**Wild-type Arabidopsis thaliana rosettes under 90 min versus no twilight**

Arabidopsis thaliana Col-0 plants were grown under 12 h light/12 h dark cycles from programmable LEDs. Light intensity was either ramped over 90 min at dawn and dusk to mimic natural twilight, or switched abruptly. Rosettes were harvested at ZT23, shortly before dawn, on day 25 after imbibition.

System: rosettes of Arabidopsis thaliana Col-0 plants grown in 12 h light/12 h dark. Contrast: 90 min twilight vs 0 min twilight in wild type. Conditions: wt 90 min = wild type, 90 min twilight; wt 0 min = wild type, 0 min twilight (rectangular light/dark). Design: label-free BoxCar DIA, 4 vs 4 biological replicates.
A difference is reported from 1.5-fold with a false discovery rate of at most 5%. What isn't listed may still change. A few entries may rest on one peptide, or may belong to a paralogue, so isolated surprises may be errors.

Of 5491 proteins compared, 54 were higher and 42 lower in “wt 90 min” than in “wt 0 min”.

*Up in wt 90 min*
* Peroxidase 23 (PER23) [O80912] — 17×, q=0.05
* Peroxidase 30 (PER30) [Q9LSY7] — 7×, q=0.01
* Peroxidase 49 (PER49) [O23237] — 5×, q=0.008
* Uclacyanin-2 (At2g44790) [O80517] — 4.8×, q=0.0003
* Pectinesterase/pectinesterase inhibitor 18 (PME18) [Q1JPL7] — 4.5×, q=0.02
* Endochitinase At2g43610 (At2g43610) [O22842] — 3.8×, q=0.02
* Jacalin-related lectin 33 (JAL33) [O04311] — 3.7×, q=0.002
* Protein STRICTOSIDINE SYNTHASE-LIKE 8 (SSL8) [Q9M1J7] — 3×, q=0.05
* Uncharacterized protein At1g08160 (At1g08160) [Q8VZ13] — 3×, q=0.05
* Peroxidase 32 (PER32) [Q9LHB9] — 2.9×, q=0.002
* Early nodulin-like protein 9 (ENODL9) [Q9LJU1] — 2.7×, q=0.04
* Jacalin-related lectin 22 (JAL22) [O80950] — 2.7×, q=0.002
* TSA1-like protein (NAI2) [Q9LSB4] — 2.6×, q=0.0004
* Inositol-3-phosphate synthase isozyme 2 (IPS2) [Q38862] — 2.6×, q=0.02
* Jacalin-related lectin 34 (JAL34) [O04310] — 2.4×, q=8e-05
* TRAF-like family protein (AT5G26280) — 2.4×, q=0.03
* Calmodulin-7 (CAM7/CAM6) [P59220] — 2.3×, q=0.04
* Beta-glucosidase 21 (BGLU21) [Q9C525] — 2.2×, q=0.002
* PYK10-binding protein 1 (PBP1) [O04314] — 2.2×, q=0.0008
* Reticulon-like protein B2 (RTNLB2) [Q9SUT9] — 2.2×, q=0.02
* Dehydrin ERD14 (ERD14) [P42763] — 2.2×, q=0.02
* N-(5'-phosphoribosyl)anthranilate isomerase 1, chloroplastic (PAI1/PAI2) [Q42440] — 2.1×, q=0.002
* Peroxidase 33 (PER33) [P24101] — 2.1×, q=0.05
* Beta-glucosidase 23 (BGLU23) [Q9SR37] — 1.9×, q=0.0004
* Dehydrin ERD10 (ERD10) [P42759] — 1.9×, q=0.02
* Transmembrane 9 superfamily member 6 (TMN6) [Q9C720] — 1.9×, q=0.05
* MLP-like protein 28 (MLP28) [Q9SSK9] — 1.9×, q=0.02
* D-3-phosphoglycerate dehydrogenase 2, chloroplastic (PGDH2) [O04130] — 1.9×, q=0.05
* Probable fructokinase-1 (At2g31390) [Q9SID0] — 1.9×, q=0.01
* UPF0057 membrane protein At4g30650 (At4g30650) [Q9M095] — 1.9×, q=0.02
* RabGAP/TBC domain-containing protein (AT5G52580) — 1.8×, q=0.02
* Gibberellin-regulated protein 14 (GASA14) [Q9LFR3] — 1.8×, q=0.05
* Cytochrome c oxidase subunit 6b-1 (COX6B-1) [Q9S7L9] — 1.8×, q=0.008
* GrpE protein homolog 2, mitochondrial (Mge2) [Q8LB47] — 1.8×, q=0.04
* TRAF-like family protein (AT3G20370) — 1.8×, q=0.009
* DEAD-box ATP-dependent RNA helicase 26 (RH26) [Q9FNM7] — 1.8×, q=0.02
* Regulator of Vps4 activity in the MVB pathway protein (AT1G34220.2) — 1.8×, q=0.04
* Thiohydroximate-O-sulfate sulfur/sulfate-lyase (nitrile-forming) NSP1 (NSP1) [Q9SDM9] — 1.7×, q=0.002
* Jacalin-related lectin 35 (JAL35) [O04309] — 1.7×, q=0.03
* Fasciclin-like arabinogalactan protein 9 (FLA9) [Q9ZWA8] — 1.7×, q=0.05
* GDSL esterase/lipase 22 (GLL22) [Q1H583] — 1.7×, q=0.04
* NAD(P)H dehydrogenase (quinone) FQR1 (FQR1) [Q9LSQ5] — 1.7×, q=0.007
* Bifunctional inhibitor/lipid-transfer protein/seed storage 2S albumin superfamily protein (At4g22490) [AT4G22490] — 1.7×, q=0.02
* Small ribosomal subunit protein uS10z/uS10x (RPS20A) [P49200] — 1.7×, q=0.04
* Reticulon-like protein B1 (RTNLB1) [Q9SUR3] — 1.7×, q=0.01
* Heat shock 70 kDa protein 4 (HSP70-4) [Q9LHA8] — 1.6×, q=0.02
* Aconitate hydratase 2, mitochondrial (ACO2) [Q94A28] — 1.6×, q=0.01
* Protein DJ-1 homolog A (DJ1A) [Q9FPF0] — 1.6×, q=0.007
* Eukaryotic translation initiation factor 3 subunit C (TIF3C1) [O49160] — 1.6×, q=0.02
* Peroxidase 42 (PER42) [Q9SB81] — 1.6×, q=0.02
* Probable steroid-binding protein 3 (MP3) [Q9SK39] — 1.6×, q=0.04
* Nodulin-related protein 1 (NRP1) [Q9ZQ80] — 1.5×, q=0.01
* Kunitz trypsin inhibitor 5 (KTI5) [Q9LMU2] — 1.5×, q=0.02
* Elongation factor 1-beta 1 (At5g12110) [Q84WM9] — 1.5×, q=0.02

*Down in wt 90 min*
* Chlorophyll a-b binding protein 2.4, chloroplastic (LHCB2.4) [Q9XF87] — 6.8×, q=0.0003
* Ataxin-3 homolog (At3g54130) [Q9M391] — 5.2×, q=0.04
* Uncharacterized protein (At3g22723) [AT3G22723] — 5×, q=0.02
* Pentatricopeptide repeat-containing protein At5g02830, chloroplastic (At5g02830) [Q8GYL7] — 4.9×, q=0.02
* Chlorophyll a-b binding protein 2.1, chloroplastic (LHCB2.1) [Q9SHR7] — 3.7×, q=0.009
* PPR containing protein (DUF179) (AT3G29240) — 3.5×, q=0.04
* Protein RALF-like 34 (RALFL34) [Q9FHA6] — 3.4×, q=0.007
* Nucleic acid-binding%2C OB-fold-like protein (AT1G10590) — 3.2×, q=0.004
* Probable methyltransferase PMT15 (At4g00750) [Q9ZPH9] — 3.1×, q=0.02
* 3-oxo-5-alpha-steroid 4-dehydrogenase (DUF1295) (AT1G73650) — 3×, q=0.02
* Histone deacetylase 19 (HDA19) [O22446] — 2.8×, q=0.04
* Serine/threonine protein phosphatase 2A 57 kDa regulatory subunit B' alpha isoform (B'ALPHA) [O04375] — 2.8×, q=0.02
* Ribonuclease III family protein (AT1G55140.1) — 2.7×, q=0.03
* 2-succinylbenzoate--CoA ligase, chloroplastic/peroxisomal (AAE14) [Q8VYJ1] — 2.5×, q=0.01
* Fasciclin-like arabinogalactan protein 10 (FLA10) [Q9LZX4] — 2.4×, q=0.05
* Small ribosomal subunit protein eS30z/eS30y/eS30x (RPS30A) [P49689] — 2.2×, q=0.02
* transferases/nucleotidyltransferase (At5g19485) [AT5G19485] — 2.2×, q=0.02
* Protein EXORDIUM-like 1 (EXL1) [Q9C6E4] — 2.2×, q=0.02
* plastid transcriptionally active 18 (AT2G32650) — 2.2×, q=0.04
* pectin methylesterase inhibitor 1 (At4g12390) [AT4G12390] — 2.1×, q=0.05
* S-adenosyl-L-methionine-dependent methyltransferases superfamily protein (AT4G33110) — 2×, q=0.05
* Cytochrome b6-f complex subunit 5 (petG) [P56775] — 1.9×, q=0.02
* Lysophospholipid acyltransferase 1 (LPCAT1/LPCAT2) [F4IDU4] — 1.9×, q=0.05
* Protein kinase superfamily protein (AT4G24810) — 1.9×, q=0.04
* Receptor-like protein kinase THESEUS 1 (THE1) [Q9LK35] — 1.8×, q=0.04
* Tetratricopeptide repeat (TPR)-like superfamily protein (At3g05625) [AT3G05625] — 1.8×, q=0.05
* NAD(P)H-quinone oxidoreductase subunit J, chloroplastic (ndhJ) [P56754] — 1.8×, q=0.04
* Protein HOTHEAD (HTH) [Q9S746] — 1.8×, q=0.04
* ATP-dependent protease La (LON) domain protein (AT1G19740.1) — 1.7×, q=0.04
* transmembrane protein%2C putative (DUF1118) (AT1G74730.1) — 1.7×, q=0.02
* Probable 3-hydroxyisobutyryl-CoA hydrolase 3 (At2g30660) [Q6NMB0] — 1.7×, q=0.04
* Large ribosomal subunit protein P3y (RPP3B) [Q9LVC9] — 1.7×, q=0.04
* Berberine bridge enzyme-like 21 (At4g20840) [Q9SVG3] — 1.6×, q=0.05
* GDSL esterase/lipase At3g48460 (At3g48460) [Q9STM6] — 1.6×, q=0.02
* Probable apyrase 5 (APY5) [Q6NQA8] — 1.6×, q=0.03
* Chlorophyll a-b binding protein CP29.3, chloroplastic (LHCB4.3) [Q9S7W1] — 1.6×, q=0.02
* Histone H2B.10 (At5g22880) [Q9FFC0] — 1.6×, q=0.02
* TLD-domain containing nucleolar protein (AT5G06260.1) — 1.6×, q=0.05
* Alba DNA/RNA-binding protein (AT1G76010) — 1.6×, q=0.01
* Glucose-methanol-choline (GMC) oxidoreductase family protein (At3g56060) [AT3G56060] — 1.6×, q=0.01
* Nuclear transport factor 2 (NTF2) family protein (At1g71480) [AT1G71480] — 1.6×, q=0.05
* ER membrane protein complex subunit-like protein (Protein of unknown function DUF106%2C transmembrane) (At4g12590) [AT4G12590] — 1.5×, q=0.04

Secreted class III peroxidases (PER23, PER30, PER49, PER32, PER33), pectinesterase PME18 and uclacyanin-2 are higher with long twilight, along with ER-body proteins (NAI2, BGLU21, BGLU23, PBP1, JAL22, JAL33, JAL34) and the dehydrins ERD10 and ERD14. The light-harvesting proteins LHCB2.1 and LHCB2.4 are lower. Because sampling was at a single time of day, part of the difference may reflect altered timing of rhythmic proteins.